PA4474, Metalloprotease TldD, Pseudomonas aeruginosa [Q9HVU7]

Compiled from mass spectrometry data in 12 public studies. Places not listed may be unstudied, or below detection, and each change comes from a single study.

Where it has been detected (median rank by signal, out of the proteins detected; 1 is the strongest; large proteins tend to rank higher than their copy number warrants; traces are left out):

- cultured cells; no. 750 of 2800 (9 studies, middle half 530 to 920)
- cultured cells (Pseudomonas aeruginosa with Pseudomonas phage phiKZ); no. 910 of 3000 (2 studies, 710 to 1100)
- cultured cells (Pseudomonas aeruginosa with Pseudomonas phage WCHPA-P1); no. 1000 of 3400 (1 study)
- intracellular in epithelial cells (Pseudomonas aeruginosa with Homo sapiens); no. 2300 of 4200 (1 study)

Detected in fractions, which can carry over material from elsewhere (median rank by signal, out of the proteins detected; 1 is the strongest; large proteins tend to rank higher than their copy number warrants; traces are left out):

- cultured cells, extracellular vesicles; no. 480 of 1800 (1 study)

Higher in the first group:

- hydrogen peroxide (2 h) vs untreated 2 h control [Pseudomonas aeruginosa clinical isolate LESB58 grown in cation-adjusted Mueller-Hinton broth]: 1.6× (n=4)